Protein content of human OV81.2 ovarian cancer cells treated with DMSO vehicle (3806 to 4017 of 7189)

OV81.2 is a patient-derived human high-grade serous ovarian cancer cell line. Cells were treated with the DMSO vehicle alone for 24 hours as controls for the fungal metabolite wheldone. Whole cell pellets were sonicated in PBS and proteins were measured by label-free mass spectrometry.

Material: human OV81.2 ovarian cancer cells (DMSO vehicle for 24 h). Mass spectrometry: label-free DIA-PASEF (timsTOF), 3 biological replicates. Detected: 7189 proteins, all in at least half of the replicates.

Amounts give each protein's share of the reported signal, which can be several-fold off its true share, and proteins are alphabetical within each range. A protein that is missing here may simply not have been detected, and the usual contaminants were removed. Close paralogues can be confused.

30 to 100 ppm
• ACTR6
• ADGRE5
• AKAP8L
• ANAPC2
• ANAPC4
• ANKIB1
• ANKRD46
• ANKS1A
• AP1S3
• AP3S1
• AP4M1
• APLP2
• APTX
• ARHGAP5
• ASF1B
• ASPM
• C1orf174
• C5orf22
• CACTIN
• CALB2
• CALCOCO2
• CASP9
• CASTOR2
• CAVIN1
• CCDC90B
• CDC27
• CDKN2AIP
• CENPM
• CEP97
• CFDP1
• CFH
• CHCHD5
• CHD8
• CHM
• CHST14
• CLN3
• CLTCL1
• CNOT10
• CNPY4
• COA1
• COL4A1
• COPS7A
• CPNE8
• CRYZL1
• DCAF1
• DCAF8
• DDB2
• DDX28
• DHDDS
• DHRS4
• DHX34
• DLG2
• DMAP1
• DNAJA4
• DYNLL2
• EFL1
• EIF4EBP1
• ELOA
• ELP3
• EMC6
• EPPK1
• EXOC3
• EXOSC8
• F11R
• FTH1
• GABPA
• GATAD2B
• GLRX2
• GOLGA4
• GOLM2
• GOLPH3L
• GON7
• GPKOW
• GRIPAP1
• GSK3B
• GTF2IRD1
• HAUS6
• HAUS8
• HDGFL3
• HEXIM1
• IKBKG
• INCENP
• INTS10
• ISCA1
• ISCU
• KAT8
• KBTBD4
• KCTD5
• KDELR3
• KDM2A
• KIDINS220
• KIF16B
• KLC4
• LGALS8
• LGMN
• LUZP1
• LYRM4
• LZIC
• MAFK
• MALSU1
• MAN1A1
• MAP7D1
• MAPK9
• MGMT
• MICU2
• MMTAG2
• MRGBP
• MRPL18
• MTARC2
• MVK
• MVP
• MYO1B
• NDC80
• NEMP1
• NFAT5
• NFKBIE
• NHSL3
• NID1
• NME4
• NOPCHAP1
• NTHL1
• OSGEP
• PACS1
• PARVA
• PCDHGC3
• PCF11
• PEG10
• PIGU
• PLSCR3
• POLB
• POLR2L
• PPL
• PPP1CC
• PRPF39
• PSMB10
• PSME3IP1
• QPCTL
• QSOX1
• RAB12
• RAB31
• RABEPK
• RBM33
• RDH13
• RDH14
• RIOK1
• RNF181
• RPRD1A
• RPUSD3
• RRP36
• RSBN1L
• RTN2
• S100A14
• SACS
• SCAMP1
• SCLY
• SIRT6
• SIX1
• SLC38A1
• SLC7A11
• SMDT1
• SMIM11
• SMIM20
• SMYD5
• SNIP1
• SNRNP27
• SNX25
• SNX8
• SOWAHC
• SP100
• SPATA20
• SPDL1
• TAB1
• TACC2
• TAGLN
• TCF4
• TEX30
• THUMPD1
• TJP2
• TLE5
• TMC4
• TMEM147
• TMEM161A
• TMEM41B
• TMEM63B
• TMLHE
• TMUB1
• TNPO2
• TRMT10A
• TRPS1
• TSEN54
• UBAC1
• UBE2C
• UCKL1
• UEVLD
• UHRF2
• URB2
• USE1
• USP16
• VAC14
• VARS2
• VPS33B
• WDR33
• WDR45B
• WRAP73
• XRCC4
• YTHDC2
• ZBTB21
• ZNF346
• ZNF687
• ZNG1C/ZNG1E/ZNG1A
• ZNHIT6
• ZRSR2